**cystathione gamma lyase, putative (Tb927.9.12320), Trypanosoma brucei**

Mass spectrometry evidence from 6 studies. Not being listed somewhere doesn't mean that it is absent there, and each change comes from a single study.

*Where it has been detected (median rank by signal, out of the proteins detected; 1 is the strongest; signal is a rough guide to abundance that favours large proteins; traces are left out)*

- cultured cells  no. 460 of 3700 (4 studies, 61 to 830)
- bloodstream form  no. 1400 of 3900 (1 study)

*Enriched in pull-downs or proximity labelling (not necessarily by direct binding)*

- anti-GFP pull-downs from procyclic-form Trypanosoma brucei brucei cells | eYFP-MVP1 pull-down vs untagged parental control, Triton X-100 high salt | 2.3x (n=3)